Title: ftsY, Signal recognition particle receptor FtsY in Escherichia coli

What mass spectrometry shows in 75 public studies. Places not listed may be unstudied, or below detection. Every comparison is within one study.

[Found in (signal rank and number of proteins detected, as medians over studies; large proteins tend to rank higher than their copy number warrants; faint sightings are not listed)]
  cultured cells (Escherichia coli with Escherichia virus T7)	#330 of 2700 (1 study)
  cultured cells (Escherichia coli with Eggerthella lenta)	#260 of 1300 (1 study)
  cultured cells (Escherichia coli with Piromyces finnis)	#460 of 1600 (1 study)
  cultured cells	#500 of 1700 (65 studies, middle half 400 to 630)
  biofilm	#650 of 2100 (2 studies, 530 to 770)
  cultured cells (Escherichia coli with Escherichia phage hildybeyeler)	#840 of 2400 (1 study)

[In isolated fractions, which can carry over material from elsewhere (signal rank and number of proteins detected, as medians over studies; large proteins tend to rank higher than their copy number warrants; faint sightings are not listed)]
  cultured cells, membrane vesicles, gradient fraction 8	#80 of 2000 (1 study)
  cultured cells, membrane vesicles	#81 of 1500 (1 study)
  cultured cells, membrane vesicles, gradient fraction 2	#66 of 760 (1 study)
  cultured cells, membrane vesicles, gradient fraction 7	#110 of 2000 (1 study)
  cultured cells, membrane vesicles, gradient fraction 10	#94 of 1100 (1 study)
  cultured cells, membrane vesicles, gradient fraction 11	#140 of 1900 (1 study)
  cultured cells, membrane vesicles, gradient fraction 3	#130 of 1600 (1 study)
  cultured cells, membranes	#150 of 2000 (1 study)
  cultured cells, membrane vesicles, gradient fraction 6	#150 of 2000 (1 study)
  cultured cells, membrane vesicles, gradient fraction 4	#170 of 2000 (1 study)
  cultured cells, membrane vesicles, gradient fraction 5	#180 of 2000 (1 study)
  cultured cells, OOPS interphase	#180 of 1100 (1 study)
  cultured cells, Tris/Triton X-100-soluble fraction	#210 of 820 (1 study)
  cultured cells, soluble high molecular weight fraction	#340 of 1800 (1 study)
  cultured cells, 30S ribosomal particles	#280 of 1000 (1 study)
  cultured cells, insoluble fraction	#520 of 2200 (1 study)

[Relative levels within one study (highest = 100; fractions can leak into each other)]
  fractions of cultured cells: Tris/Triton X-100-soluble fraction 100, Tris/SDS-soluble fraction 19, Tris-soluble fraction 12

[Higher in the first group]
  EPEC-0 infection (2 h) vs uninfected, in human SNU-C5 colorectal cancer cells: 3.5-fold (n=2)
  EPEC-1 infection (2 h) vs uninfected, in human SNU-C5 colorectal cancer cells: 15-fold (n=2)
  EPEC-2 infection (2 h) vs uninfected, in human SNU-C5 colorectal cancer cells: 12-fold (n=2)
  EPEC-1 TirAA infection (2 h) vs uninfected, in human SNU-C5 colorectal cancer cells: 17-fold (n=2)

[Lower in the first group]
  periplasmic hGH production (PhoA signal peptide) vs empty vector, in Escherichia coli W3110 Δrha cells carrying a rhamnose-inducible expression vector, grown in LB: 1.5-fold (n=3)
  5x rnpA49 amplification vs rnpA49 parent, both at 40 C, in Escherichia coli K-12 MG1655 cultures: 2.1-fold (n=2)

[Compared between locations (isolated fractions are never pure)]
  Tris/Triton X-100-soluble fraction vs Tris-soluble fraction, in Escherichia coli K-12 MG1655 cells grown in LB to early stationary phase: 12-fold higher (n=3)
  Tris/SDS-soluble fraction vs Tris-soluble fraction, in Escherichia coli K-12 MG1655 cells grown in LB to early stationary phase: 1.7-fold higher (n=3)